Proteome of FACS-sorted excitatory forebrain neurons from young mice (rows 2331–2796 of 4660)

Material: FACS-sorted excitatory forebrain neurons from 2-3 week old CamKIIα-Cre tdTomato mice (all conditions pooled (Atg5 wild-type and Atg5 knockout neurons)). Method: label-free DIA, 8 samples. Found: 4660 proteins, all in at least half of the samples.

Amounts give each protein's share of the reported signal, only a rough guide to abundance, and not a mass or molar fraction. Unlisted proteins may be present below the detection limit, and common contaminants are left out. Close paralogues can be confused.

Mediator of RNA polymerase II transcription subunit 1 (Med1)  36 ppm
Nuclear valosin-containing protein-like (Nvl)  36 ppm
Prolyl 4-hydroxylase subunit alpha-1 (P4ha1)  36 ppm
THO complex subunit 7 homolog (Thoc7)  36 ppm
Kinesin-1 heavy chain (Kif5b)  36 ppm
DNA mismatch repair protein Msh2 (Msh2)  36 ppm
DnaJ homolog subfamily A member 4 (Dnaja4)  36 ppm
Beta-centractin (Actr1b)  36 ppm
Pre-mRNA-splicing factor CWC22 homolog (Cwc22)  36 ppm
WAS/WASL-interacting protein family member 3 (Wipf3)  36 ppm
Lanosterol 14-alpha demethylase (Cyp51a1)  36 ppm
U6 snRNA-associated Sm-like protein LSm4 (Lsm4)  36 ppm
Serine/threonine-protein phosphatase 1 regulatory subunit 10 (Ppp1r10)  36 ppm
Nuclear pore glycoprotein p62 (Nup62)  36 ppm, seen in 7 of 8
Mitogen-activated protein kinase 9 (Mapk9)  36 ppm
Regulatory-associated protein of mTOR (Rptor)  36 ppm
E3 ubiquitin-protein ligase ZFP91 (Zfp91)  36 ppm, seen in 6 of 8
Sperm-associated antigen 7 (Spag7)  36 ppm
Heat shock 70 kDa protein 14 (Hspa14)  36 ppm
WD repeat-containing protein 70 (Wdr70)  35 ppm
GA-binding protein alpha chain (Gabpa)  35 ppm
Polypyrimidine tract-binding protein 3 (Ptbp3)  35 ppm
Bromodomain-containing protein 2 (Brd2)  35 ppm
Protein HEXIM1 (Hexim1)  35 ppm
Proteasome activator complex subunit 2 (Psme2)  35 ppm
COMM domain-containing protein 2 (Commd2)  35 ppm
Carnitine O-acetyltransferase (Crat)  35 ppm
WD repeat-containing protein 47 (Wdr47)  35 ppm
FMR1-interacting protein NUFIP2 (Nufip2)  35 ppm
Neurabin-2 (Ppp1r9b)  35 ppm
U3 small nucleolar RNA-interacting protein 2 (Rrp9)  35 ppm
REST corepressor 3 (Rcor3)  35 ppm
Ubiquitin carboxyl-terminal hydrolase 48 (Usp48)  35 ppm
10 kDa heat shock protein, mitochondrial (Hspe1)  35 ppm, seen in 7 of 8
CLIP-associating protein 2 (Clasp2)  35 ppm
Ribosome biogenesis protein WDR12 (Wdr12)  35 ppm
Protein yippee-like 5 (Ypel5)  35 ppm
PCI domain-containing protein 2 (Pcid2)  35 ppm
DOMON domain-containing protein FRRS1L (Frrs1l)  35 ppm
Probable ATP-dependent RNA helicase DDX41 (Ddx41)  35 ppm
cGMP-dependent 3',5'-cyclic phosphodiesterase (Pde2a)  35 ppm
Oxygen-dependent coproporphyrinogen-III oxidase, mitochondrial (Cpox)  35 ppm
Triple functional domain protein (Trio)  35 ppm
Protein argonaute-1 (Ago1)  35 ppm
Nuclear receptor corepressor 2 (Ncor2)  35 ppm
A-kinase anchor protein 8 (Akap8)  35 ppm
Muscarinic acetylcholine receptor M1 (Chrm1)  35 ppm
Contactin-associated protein 1 (Cntnap1)  35 ppm
Tubulin alpha-8 chain (Tuba8)  35 ppm
Neuronal membrane glycoprotein M6-b (Gpm6b)  35 ppm
Mediator of RNA polymerase II transcription subunit 17 (Med17)  34 ppm
Receptor expression-enhancing protein 5 (Reep5)  34 ppm
F-box only protein 2 (Fbxo2)  34 ppm
Sorting nexin-6 (Snx6)  34 ppm
Serine/threonine-protein kinase VRK1 (Vrk1)  34 ppm
Mitochondrial adenyl nucleotide antiporter SLC25A23 (Slc25a23)  34 ppm
N(6)-adenosine-methyltransferase non-catalytic subunit METTL14 (Mettl14)  34 ppm
Glutathione hydrolase 7 (Ggt7)  34 ppm
Small ribosomal subunit protein uS15m (Mrps15)  34 ppm
PRKCA-binding protein (Pick1)  34 ppm
Pyridoxal phosphate homeostasis protein (Plpbp)  34 ppm
Kinesin-like protein KIF3C (Kif3c/Kif3b)  34 ppm
Synaptic vesicle glycoprotein 2B (Sv2b)  34 ppm
Cytoplasmic polyadenylation element-binding protein 4 (Cpeb4)  34 ppm
Methylmalonyl-CoA mutase, mitochondrial (Mmut)  34 ppm
Calcium uptake protein 3, mitochondrial (Micu3)  34 ppm
NAD-dependent malic enzyme, mitochondrial (Me2)  34 ppm
Store-operated calcium entry-associated regulatory factor (Saraf)  34 ppm
ADP-ribosylation factor-like protein 2 (Arl2)  34 ppm
U6 snRNA-associated Sm-like protein LSm6 (Lsm6)  34 ppm
NAC-alpha domain-containing protein 1 (Nacad)  34 ppm
Casein kinase II subunit beta (Csnk2b)  34 ppm, seen in 6 of 8
Tubulin alpha chain-like 3 (Tubal3)  34 ppm
E3 ubiquitin-protein ligase UBR4 (Ubr4)  34 ppm
Citramalyl-CoA lyase, mitochondrial (Clybl)  34 ppm
Transmembrane protein 11, mitochondrial (Tmem11)  34 ppm, seen in 6 of 8
EH domain-containing protein 1 (Ehd1)  34 ppm
26S proteasome non-ATPase regulatory subunit 9 (Psmd9)  34 ppm
Alpha-mannosidase 2x (Man2a2)  34 ppm
Microtubule-associated serine/threonine-protein kinase 3 (Mast3)  34 ppm
Protein phosphatase 1B (Ppm1b)  34 ppm
GTP-binding protein 4 (Gtpbp4)  34 ppm
Glycine amidinotransferase, mitochondrial (Gatm)  34 ppm, seen in 7 of 8
Retinoic acid receptor RXR-beta (Rxrb)  34 ppm
Transcription factor 20 (Tcf20)  34 ppm
Quinone oxidoreductase (Cryz)  34 ppm
Chromobox protein homolog 6 (Cbx6)  34 ppm
Calcium-transporting ATPase type 2C member 1 (Atp2c1)  34 ppm
Retinal rod rhodopsin-sensitive cGMP 3',5'-cyclic phosphodiesterase subunit delta (Pde6d)  34 ppm
Lariat debranching enzyme (Dbr1)  34 ppm
Cytoskeleton-associated protein 5 (Ckap5)  34 ppm
Alpha-tubulin N-acetyltransferase 1 (Atat1)  33 ppm
Geranylgeranyl transferase type-2 subunit beta (Rabggtb)  33 ppm
Ganglioside-induced differentiation-associated protein 1-like 1 (Gdap1l1)  33 ppm
Vacuolar protein sorting-associated protein 26C (Vps26c)  33 ppm
Endothelial differentiation-related factor 1 (Edf1)  33 ppm
WW domain-binding protein 4 (Wbp4)  33 ppm
Lysocardiolipin acyltransferase 1 (Lclat1)  33 ppm
Tyrosine-protein phosphatase non-receptor type 23 (Ptpn23)  33 ppm
Ubiquitin carboxyl-terminal hydrolase 39 (Usp39)  33 ppm
Small glutamine-rich tetratricopeptide repeat-containing protein alpha (Sgta)  33 ppm
SEC14 domain and spectrin repeat-containing protein 1 (Sestd1)  33 ppm
Pre-mRNA 3'-end-processing factor FIP1 (Fip1l1)  33 ppm
Methylthioribulose-1-phosphate dehydratase (Apip)  33 ppm
Ribosomal protein S6 kinase alpha-4 (Rps6ka4)  33 ppm
DIS3-like exonuclease 2 (Dis3l2)  33 ppm
NADH-ubiquinone oxidoreductase chain 1 (Mtnd1)  33 ppm
Phosphatidylinositol 4-kinase type 2-alpha (Pi4k2a)  33 ppm
Ras-related protein Rab-8B (Rab8b)  33 ppm
Integrator complex subunit 10 (Ints10)  33 ppm
WD repeat-containing protein 26 (Wdr26)  33 ppm
Gamma-aminobutyric acid receptor subunit beta-2 (Gabrb2)  33 ppm
Inositol-trisphosphate 3-kinase A (Itpka)  33 ppm
Glycogen phosphorylase, muscle form (Pygm)  33 ppm
Neuronal calcium sensor 1 (Ncs1)  33 ppm, seen in 7 of 8
A-type potassium channel modulatory protein DPP6 (Dpp6)  33 ppm
Exocyst complex component 3 (Exoc3)  33 ppm
Delta-1-pyrroline-5-carboxylate synthase (Aldh18a1)  33 ppm
Epsin-2 (Epn2)  33 ppm
Liprin-alpha-2 (Ppfia2)  33 ppm
Transcriptional regulator QRICH1 (Qrich1)  33 ppm
Transportin-2 (Tnpo2)  33 ppm
3-hydroxyisobutyrate dehydrogenase, mitochondrial (Hibadh)  33 ppm
UMP-CMP kinase 2, mitochondrial (Cmpk2)  33 ppm
Alpha-taxilin (Txlna)  33 ppm
IST1 homolog (Ist1)  33 ppm
Ras-related GTP-binding protein A (Rraga)  33 ppm
Ras-related protein Rab-12 (Rab12)  33 ppm
Protein phosphatase 1L (Ppm1l)  33 ppm
Fermitin family homolog 2 (Fermt2)  33 ppm
Glutamine amidotransferase-like class 1 domain-containing protein 1 (Gatd1)  33 ppm
THO complex subunit 3 (Thoc3)  33 ppm
Ras-related protein Rab-3C (Rab3c)  33 ppm
Coiled-coil domain-containing protein 22 (Ccdc22)  33 ppm
SLIT-ROBO Rho GTPase-activating protein 3 (Srgap3)  33 ppm
Wings apart-like protein homolog (Wapl)  32 ppm
Transferrin receptor protein 1 (Tfrc)  32 ppm
Large ribosomal subunit protein mL38 (Mrpl38)  32 ppm
DCN1-like protein 5 (Dcun1d5)  32 ppm
Elongation factor Ts, mitochondrial (Tsfm)  32 ppm
Presequence protease, mitochondrial (Pitrm1)  32 ppm
Neuroendocrine convertase 2 (Pcsk2)  32 ppm
Paired amphipathic helix protein Sin3b (Sin3b)  32 ppm
Exocyst complex component 8 (Exoc8)  32 ppm
SRSF protein kinase 1 (Srpk1)  32 ppm
CCR4-NOT transcription complex subunit 2 (Cnot2)  32 ppm
Bifunctional polynucleotide phosphatase/kinase (Pnkp)  32 ppm
Mortality factor 4-like protein 1 (Morf4l1)  32 ppm
Dual specificity protein phosphatase 3 (Dusp3)  32 ppm
Mitogen-activated protein kinase 14 (Mapk14)  32 ppm
Transcription factor JunB (Junb)  32 ppm
CST complex subunit STN1 (Stn1)  32 ppm
IgE-binding protein (Iap)  32 ppm
Huntingtin-associated protein 1 (Hap1)  32 ppm
Beta-galactosidase (Glb1)  32 ppm
Pre-mRNA-splicing factor SLU7 (Slu7)  32 ppm
Huntingtin-interacting protein 1-related protein (Hip1r)  32 ppm
DnaJ homolog subfamily B member 12 (Dnajb12)  32 ppm
Small COPII coat GTPase SAR1A (Sar1a/Sar1b)  32 ppm
Cytochrome b-c1 complex subunit 7 (Uqcrb)  32 ppm
N(6)-adenosine-methyltransferase catalytic subunit METTL3 (Mettl3)  32 ppm
1,5-anhydro-D-fructose reductase (Akr1e2)  32 ppm
Bleomycin hydrolase (Blmh)  32 ppm
Deubiquitinating protein VCPIP1 (Vcpip1)  32 ppm
Prostaglandin reductase-3 (Ptgr3)  32 ppm
Kinesin-like protein KIF3A (Kif3a)  32 ppm
Copine-1 (Cpne1)  32 ppm
Monoglyceride lipase (Mgll)  32 ppm
WD repeat-containing protein 7 (Wdr7)  32 ppm
Guanine nucleotide-binding protein-like 3-like protein (Gnl3l)  32 ppm
NAD(+) hydrolase SARM1 (Sarm1)  32 ppm
MAP7 domain-containing protein 2 (Map7d2)  32 ppm
Microtubule-associated protein 9 (Map9)  32 ppm
Protein phosphatase 1H (Ppm1h)  32 ppm
Cyclin-dependent kinase 14 (Cdk14)  32 ppm
CCR4-NOT transcription complex subunit 10 (Cnot10)  32 ppm
Serine/threonine-protein kinase mTOR (Mtor)  31 ppm
Trans-Golgi network integral membrane protein 1 (Tgoln1)  31 ppm
Protein FAM162A (Fam162a)  31 ppm
Microtubule-actin cross-linking factor 1, isoforms 1/2/3/4 (Macf1)  31 ppm
Vesicle transport protein USE1 (Use1)  31 ppm
LETM1 domain-containing protein 1 (Letmd1)  31 ppm
Disco-interacting protein 2 homolog A (Dip2a)  31 ppm
Prefoldin subunit 3 (Vbp1)  31 ppm
Engulfment and cell motility protein 2 (Elmo2)  31 ppm
Medium-chain acyl-CoA ligase ACSF2, mitochondrial (Acsf2)  31 ppm
Leucine-rich repeat protein SHOC-2 (Shoc2)  31 ppm
Cyclin-dependent kinase 17 (Cdk17)  31 ppm
E3 ubiquitin-protein transferase MAEA (Maea)  31 ppm
Cullin-4A (Cul4a)  31 ppm
E3 ubiquitin-protein ligase UBR5 (Ubr5)  31 ppm
NADH dehydrogenase [ubiquinone] 1 beta subcomplex subunit 9 (Ndufb9)  31 ppm
Uracil phosphoribosyltransferase homolog (Uprt)  31 ppm
Coiled-coil domain-containing protein 124 (Ccdc124)  31 ppm
Myocardin-related transcription factor B (Mrtfb)  31 ppm
WW domain-containing adapter protein with coiled-coil (Wac)  31 ppm
DCN1-like protein 4 (Dcun1d4)  31 ppm
Negative elongation factor B (Nelfb)  31 ppm
Mitochondrial disaggregase (Clpb)  31 ppm
Golgi-associated PDZ and coiled-coil motif-containing protein (Gopc)  31 ppm
Peptidylprolyl isomerase domain and WD repeat-containing protein 1 (Ppwd1)  31 ppm
Kelch-like protein 22 (Klhl22)  31 ppm
Ribonuclease inhibitor (Rnh1)  31 ppm
Protein FRG1 (Frg1)  31 ppm
Chromodomain-helicase-DNA-binding protein 2 (Chd2)  31 ppm
Peptidyl-prolyl cis-trans isomerase E (Ppie)  31 ppm
Divergent protein kinase domain 1B (Dipk1b)  31 ppm
Integrator complex subunit 13 (IntS13)  31 ppm
Threonine synthase-like 1 (Thnsl1)  31 ppm
Golgin subfamily A member 3 (Golga3)  31 ppm
Uridine 5'-monophosphate synthase (Umps)  31 ppm
DnaJ homolog subfamily C member 2 (Dnajc2)  30 ppm
Sterol-4-alpha-carboxylate 3-dehydrogenase, decarboxylating (Nsdhl)  30 ppm
BPTF-associated chromatin complex component 1 (Bacc1)  30 ppm
Inactive phospholipid phosphatase 7 (Plpp7)  30 ppm
Small nuclear ribonucleoprotein G (Snrpg)  30 ppm
Oxidation resistance protein 1 (Oxr1)  30 ppm
tRNA (guanine(27)-N(2))-dimethyltransferase (Trmt1l)  30 ppm
Serine/threonine-protein kinase TAO1 (Taok1)  30 ppm
PH-interacting protein (Phip)  30 ppm
Eukaryotic translation initiation factor 3 subunit M (Eif3m)  30 ppm
Copine-5 (Cpne5)  30 ppm
Large ribosomal subunit protein bL9m (Mrpl9)  30 ppm
Acyl-CoA:lysophosphatidylglycerol acyltransferase 1 (Lpgat1)  30 ppm
Protein PML (Pml)  30 ppm
Nitric oxide synthase-interacting protein (Nosip)  30 ppm
ATP-dependent RNA helicase DHX29 (Dhx29)  30 ppm
Noelin (Olfm1)  30 ppm
Nuclear pore complex protein Nup50 (Nup50)  30 ppm
Polypeptide N-acetylgalactosaminyltransferase 17 (Galnt17)  30 ppm
Tropomodulin-2 (Tmod2)  30 ppm
Vacuolar protein sorting-associated protein 72 homolog (Vps72)  30 ppm
Casein kinase I isoform epsilon (Csnk1e)  30 ppm
CDK-activating kinase assembly factor MAT1 (Mnat1)  29 ppm
Carbonyl reductase [NADPH] 3 (Cbr3)  29 ppm, seen in 7 of 8
F-box/WD repeat-containing protein 11 (Fbxw11)  29 ppm
RNA-binding protein 27 (Rbm27)  29 ppm
Ribonucleoprotein PTB-binding 1 (Raver1)  29 ppm
Clusterin (Clu)  29 ppm
Glycylpeptide N-tetradecanoyltransferase 2 (Nmt2)  29 ppm
Cyclin-dependent kinase 7 (Cdk7)  29 ppm
Beta-mannosidase (Manba)  29 ppm, seen in 7 of 8
Dystonin (Dst)  29 ppm
N-acetyl-D-glucosamine kinase (Nagk)  29 ppm
Ephrin type-A receptor 4 (Epha4)  29 ppm
Glutaryl-CoA dehydrogenase, mitochondrial (Gcdh)  29 ppm
Endosome/lysosome-associated apoptosis and autophagy regulator family member 2 (Elapor2)  29 ppm
Exosome complex component MTR3 (Exosc6)  29 ppm
WD repeat domain phosphoinositide-interacting protein 4 (Wdr45)  29 ppm
Coiled-coil domain-containing protein 134 (Ccdc134)  29 ppm
Aladin (Aaas)  29 ppm
CLIP-associating protein 1 (Clasp1)  29 ppm
Dehydrogenase/reductase SDR family member 7B (Dhrs7b)  29 ppm
Dolichyl-phosphate beta-glucosyltransferase (Alg5)  29 ppm
NCK-interacting protein with SH3 domain (Nckipsd)  29 ppm
TBC1 domain family member 24 (Tbc1d24)  29 ppm
YTH domain-containing family protein 3 (Ythdf3)  29 ppm
ADP-ribosylation factor-like protein 1 (Arl1)  29 ppm
Histone lysine acetyltransferase CREBBP (Crebbp)  29 ppm
Elongator complex protein 2 (Elp2)  29 ppm
Sister chromatid cohesion protein PDS5 homolog A (Pds5a)  29 ppm
Microtubule cross-linking factor 1 (Mtcl1)  29 ppm
Ribosome quality control complex subunit TCF25 (Tcf25)  29 ppm
Selenoprotein H (Selenoh)  29 ppm
Vacuolar protein sorting-associated protein 18 homolog (Vps18)  29 ppm
Replication factor C subunit 2 (Rfc2)  29 ppm
Ras and Rab interactor 1 (Rin1)  29 ppm
Nuclear receptor coactivator 1 (Ncoa1)  29 ppm
Guanylate kinase (Guk1)  29 ppm, seen in 7 of 8
RNA polymerase II subunit A C-terminal domain phosphatase (Ctdp1)  29 ppm
Solute carrier family 2, facilitated glucose transporter member 3 (Slc2a3)  29 ppm
Selenocysteine-specific elongation factor (Eefsec)  29 ppm
Vesicle-associated membrane protein 7 (Vamp7)  29 ppm
Vacuolar protein sorting-associated protein 4A (Vps4a)  29 ppm
Ubiquitin carboxyl-terminal hydrolase 15 (Usp15)  29 ppm
N-acetylneuraminate (7)9-O-acetyltransferase (Casd1)  29 ppm
General transcription factor IIH subunit 2 (Gtf2h2)  29 ppm
DnaJ homolog subfamily B member 4 (Dnajb4)  29 ppm
Thioredoxin reductase 2, mitochondrial (Txnrd2)  28 ppm
tRNA (guanine(37)-N(1))-methyltransferase (Trmt5)  28 ppm
Secretory carrier-associated membrane protein 3 (Scamp3)  28 ppm
Phosphorylated adapter RNA export protein (Phax)  28 ppm
RNA-binding protein 33 (Rbm33)  28 ppm
Transmembrane protein 209 (Tmem209)  28 ppm
NT-3 growth factor receptor (Ntrk3)  28 ppm
Na(+)/H(+) exchange regulatory cofactor NHE-RF1 (Nherf1)  28 ppm
Phosphomannomutase 1 (Pmm1)  28 ppm
Myotrophin (Mtpn)  28 ppm
Coiled-coil domain-containing protein 6 (Ccdc6)  28 ppm
Branched-chain-amino-acid aminotransferase, cytosolic (Bcat1)  28 ppm
Holocytochrome c-type synthase (Hccs)  28 ppm
Immunoglobulin-binding protein 1 (Igbp1)  28 ppm
Ribonuclease P protein subunit p30 (Rpp30)  28 ppm
RasGAP-activating-like protein 1 (Rasal1)  28 ppm
Large ribosomal subunit protein mL44 (Mrpl44)  28 ppm
Glutamate receptor ionotropic, NMDA 1 (Grin1)  28 ppm
cAMP and cAMP-inhibited cGMP 3',5'-cyclic phosphodiesterase 10A (Pde10a)  28 ppm
Prostaglandin E synthase 2 (Ptges2)  28 ppm
N-acetylgalactosamine kinase (Galk2)  28 ppm
Annexin A3 (Anxa3)  28 ppm, seen in 7 of 8
ER membrane protein complex subunit 10 (Emc10)  28 ppm
ATP-binding cassette sub-family F member 3 (Abcf3)  28 ppm
Ubiquitin-like modifier-activating enzyme 6 (Uba6)  28 ppm
Alpha-N-acetylneuraminate alpha-2,8-sialyltransferase ST8SIA3 (St8sia3)  28 ppm
Fibronectin type III and SPRY domain-containing protein 1 (Fsd1)  28 ppm
Integrator complex subunit 6 (Ints6)  28 ppm
Pyridoxal-dependent decarboxylase domain-containing protein 1 (Pdxdc1)  28 ppm
Calcium-binding and coiled-coil domain-containing protein 1 (Calcoco1)  28 ppm
Tectonin beta-propeller repeat-containing protein 1 (Tecpr1)  28 ppm
Conserved oligomeric Golgi complex subunit 7 (Cog7)  28 ppm
ADP-ribosylation factor-like protein 6-interacting protein 1 (Arl6ip1)  28 ppm
FHF complex subunit HOOK interacting protein 2A (Fhip2a)  28 ppm
PDZ domain-containing protein GIPC1 (Gipc1)  28 ppm
Neuroserpin (Serpini1)  28 ppm
Inosine-5'-monophosphate dehydrogenase 1 (Impdh1)  28 ppm
NAD kinase 2, mitochondrial (Nadk2)  28 ppm
Deubiquitinase OTUD6B (Otud6b)  28 ppm
Talin-2 (Tln2)  28 ppm
La-related protein 4 (Larp4)  28 ppm
Calmodulin-binding transcription activator 1 (Camta1)  27 ppm, seen in 7 of 8
Lysine-specific histone demethylase 1A (Kdm1a)  27 ppm
DNA repair endonuclease XPF (Ercc4)  27 ppm
Thioredoxin-like protein 4A (Txnl4a)  27 ppm
Carbohydrate sulfotransferase 2 (Chst2)  27 ppm
Probable ATP-dependent RNA helicase DDX47 (Ddx47)  27 ppm
Epoxide hydrolase 1 (Ephx1)  27 ppm
Telomeric repeat-binding factor 2 (Terf2)  27 ppm
Mitochondrial transcription rescue factor 1 (Mtres1)  27 ppm
Ethylmalonyl-CoA decarboxylase (Echdc1)  27 ppm
Transcription initiation factor IIB (Gtf2b)  27 ppm
Elongin-A (Eloa)  27 ppm
Conserved oligomeric Golgi complex subunit 2 (Cog2)  27 ppm
mRNA export factor (Rae1)  27 ppm
Nucleoporin NUP188 (Nup188)  27 ppm
Zinc finger protein 346 (Znf346)  27 ppm
RING-type E3 ubiquitin-protein ligase PPIL2 (Ppil2)  27 ppm
DDRGK domain-containing protein 1 (Ddrgk1)  27 ppm
Protein phosphatase 1 regulatory subunit 12A (Ppp1r12a)  27 ppm
NudC domain-containing protein 3 (Nudcd3)  27 ppm
RILP-like protein 1 (Rilpl1)  27 ppm
28S rRNA (cytosine-C(5))-methyltransferase (Nop2)  27 ppm
Thyroid hormone receptor alpha (Thra)  27 ppm
General transcription factor IIF subunit 2 (Gtf2f2)  27 ppm
Menin (Men1)  27 ppm
Guided entry of tail-anchored proteins factor CAMLG (Camlg)  27 ppm
Flotillin-1 (Flot1)  27 ppm
Ras-related protein Rab-24 (Rab24)  27 ppm
Telomeric repeat-binding factor 2-interacting protein 1 (Terf2ip)  27 ppm
Endoplasmic reticulum mannosyl-oligosaccharide 1,2-alpha-mannosidase (Man1b1)  27 ppm
Protein S100-A13 (S100a13)  27 ppm, seen in 5 of 8
NEDD8 ultimate buster 1 (Nub1)  27 ppm
Translocating chain-associated membrane protein 1 (Tram1)  27 ppm, seen in 6 of 8
Small ribosomal subunit protein mS39 (Ptcd3)  27 ppm
5'-3' exoribonuclease 1 (Xrn1)  27 ppm
MARCKS-related protein (Marcksl1)  27 ppm
CGG triplet repeat-binding protein 1 (Cggbp1)  27 ppm
Acyl-CoA desaturase 3 (Scd3)  27 ppm
Gamma-aminobutyric acid receptor subunit gamma-2 (Gabrg2)  27 ppm
Small ribosomal subunit protein uS10m (Mrps10)  27 ppm, seen in 6 of 8
Ubiquilin-1 (Ubqln1)  27 ppm, seen in 7 of 8
Zinc finger C3HC-type protein 1 (Zc3hc1)  27 ppm
Protein zyg-11 homolog B (Zyg11b)  27 ppm
NFX1-type zinc finger-containing protein 1 (Znfx1)  27 ppm
Echinoderm microtubule-associated protein-like 2 (Eml2)  27 ppm
Proton-coupled zinc antiporter SLC30A5 (Slc30a5)  26 ppm
Leucine zipper transcription factor-like protein 1 (Lztfl1)  26 ppm
UBX domain-containing protein 4 (Ubxn4)  26 ppm
Serine/threonine-protein kinase MARK1 (Mark1)  26 ppm
Protein FAM76A (Fam76a)  26 ppm
TBC1 domain family member 17 (Tbc1d17)  26 ppm
MAP kinase-activating death domain protein (Madd)  26 ppm
Ubiquitin carboxyl-terminal hydrolase CYLD (Cyld)  26 ppm
VPS10 domain-containing receptor SorCS2 (Sorcs2)  26 ppm
Protein HID1 (Hid1)  26 ppm
Glutamate decarboxylase 1 (Gad1)  26 ppm
Nuclear receptor-binding protein 2 (Nrbp2)  26 ppm
Programmed cell death protein 4 (Pdcd4)  26 ppm
Polyribonucleotide 5'-hydroxyl-kinase Clp1 (Clp1)  26 ppm
Inositol polyphosphate 1-phosphatase (Inpp1)  26 ppm
Zinc finger MYM-type protein 4 (Zmym4)  26 ppm
Prostaglandin reductase 2 (Ptgr2)  26 ppm
Histone acetyltransferase KAT8 (Kat8)  26 ppm
Neurotrimin (Ntm)  26 ppm, seen in 7 of 8
Importin subunit alpha-4 (Kpna3)  26 ppm
Rap guanine nucleotide exchange factor-like 1 (Rapgefl1)  26 ppm
Serine/threonine-protein kinase 24 (Stk24)  26 ppm
UPF0461 protein C5orf24 homolog (Q80X32)  26 ppm
Mediator of RNA polymerase II transcription subunit 16 (Med16)  26 ppm
Synaptotagmin-6 (Syt6)  26 ppm
ATP-dependent RNA helicase DDX24 (Ddx24)  26 ppm
Integrator complex subunit 1 (Ints1)  26 ppm
Conserved oligomeric Golgi complex subunit 4 (Cog4)  26 ppm
DNA-directed RNA polymerase III subunit RPC6 (Polr3f)  26 ppm
Vam6/Vps39-like protein (Vps39)  26 ppm
Splicing factor U2AF 26 kDa subunit (U2af1l4/U2af1)  26 ppm
Large ribosomal subunit protein bL12m (Mrpl12)  25 ppm
Dedicator of cytokinesis protein 10 (Dock10)  25 ppm
Ubiquitin-conjugating enzyme E2 Z (Ube2z)  25 ppm
Ribosomal protein S6 kinase alpha-2 (Rps6ka2)  25 ppm
RNA polymerase-associated protein LEO1 (Leo1)  25 ppm
SURP and G-patch domain-containing protein 1 (Sugp1)  25 ppm
YEATS domain-containing protein 4 (Yeats4)  25 ppm
DDB1- and CUL4-associated factor 6 (Dcaf6)  25 ppm
Glutamate--cysteine ligase catalytic subunit (Gclc)  25 ppm
Large ribosomal subunit protein mL64 (Gadd45gip1)  25 ppm
E3 ubiquitin-protein ligase MARCHF5 (Marchf5)  25 ppm
Activating signal cointegrator 1 complex subunit 3 (Ascc3)  25 ppm
CXXC motif containing zinc binding protein (Czib)  25 ppm
Putative RNA-binding protein 15B (Rbm15b)  25 ppm
Ral GTPase-activating protein subunit beta (Ralgapb)  25 ppm
Probable ATP-dependent RNA helicase DDX20 (Ddx20)  25 ppm
E3 ubiquitin-protein ligase makorin-2 (Mkrn2)  25 ppm
Crk-like protein (Crkl)  25 ppm
Long-chain-fatty-acid--CoA ligase 4 (Acsl4)  25 ppm
Dyslexia-associated protein KIAA0319 homolog (Kiaa0319)  25 ppm
Nuclear respiratory factor 1 (Nrf1)  25 ppm
Purine nucleoside phosphorylase (Pnp)  25 ppm, seen in 6 of 8
7SK snRNA methylphosphate capping enzyme (Mepce)  25 ppm
Long-chain fatty acid transport protein 1 (Slc27a1)  25 ppm
FAS-associated factor 1 (Faf1)  25 ppm
Nucleoporin Nup43 (Nup43)  25 ppm
Arginine/serine-rich coiled-coil protein 2 (Rsrc2)  25 ppm, seen in 6 of 8
Mediator of RNA polymerase II transcription subunit 24 (Med24)  25 ppm
Proteasome inhibitor PI31 subunit (Psmf1)  25 ppm
Dr1-associated corepressor (Drap1)  25 ppm
SLIT-ROBO Rho GTPase-activating protein 2 (Srgap2)  25 ppm
Huntingtin-interacting protein 1 (Hip1)  25 ppm
Carboxypeptidase Q (Cpq)  25 ppm
Serine/threonine-protein kinase tousled-like 1 (Tlk1)  25 ppm
Phosphatidylinositol 3,4,5-trisphosphate-dependent Rac exchanger 1 protein (Prex1)  25 ppm
Geranylgeranyl pyrophosphate synthase (Ggps1)  25 ppm
Protein NDRG1 (Ndrg1)  25 ppm, seen in 7 of 8
Nuclear receptor coactivator 2 (Ncoa2)  25 ppm
GRIP and coiled-coil domain-containing protein 2 (Gcc2)  25 ppm
SH3 domain-binding glutamic acid-rich-like protein 3 (Sh3bgrl3)  25 ppm, seen in 7 of 8
Alpha-galactosidase A (Gla)  25 ppm
Glucosamine-6-phosphate deaminase 1 (Gnpda1)  25 ppm
T-cell immunomodulatory protein (Itfg1)  25 ppm
Ran-binding protein 9 (Ranbp9)  24 ppm
Mitochondrial Rho GTPase 2 (Rhot2)  24 ppm
CAP-Gly domain-containing linker protein 2 (Clip2)  24 ppm
[Pyruvate dehydrogenase [acetyl-transferring]]-phosphatase 1, mitochondrial (Pdp1)  24 ppm
Polymerase delta-interacting protein 2 (Poldip2)  24 ppm
RNA-binding protein 45 (Rbm45)  24 ppm
SRC kinase signaling inhibitor 1 (Srcin1)  24 ppm
Catenin beta-1 (Ctnnb1)  24 ppm
Transducin-like enhancer protein 4 (Tle4)  24 ppm
Amyloid beta precursor like protein 1 (Aplp1)  24 ppm
AP-3 complex subunit sigma-1 (Ap3s1)  24 ppm
Ankyrin repeat and sterile alpha motif domain-containing protein 1B (Anks1b)  24 ppm
Ubiquitin-protein ligase E3C (Ube3c)  24 ppm
Probable E3 ubiquitin-protein ligase IRF2BPL (Irf2bpl)  24 ppm
BRISC and BRCA1-A complex member 1 (Babam1)  24 ppm
MOB kinase activator 2 (Mob2)  24 ppm
Protein ABHD13 (Abhd13)  24 ppm, seen in 7 of 8
2',5'-phosphodiesterase 12 (Pde12)  24 ppm
CAP-Gly domain-containing linker protein 1 (Clip1)  24 ppm
Vesicular inhibitory amino acid transporter (Slc32a1)  24 ppm
Caspase-3 (Casp3)  24 ppm
Ras-related protein Rab-9B (Rab9b)  24 ppm, seen in 7 of 8
Exportin-T (Xpot)  24 ppm
Golgi reassembly-stacking protein 2 (Gorasp2)  24 ppm
Coiled-coil domain-containing protein 25 (Ccdc25)  24 ppm
Aflatoxin B1 aldehyde reductase member 2 (Akr7a2)  24 ppm
Cotranscriptional regulator ARB2A (Arb2a)  24 ppm
Importin subunit alpha-1 (Kpna2)  24 ppm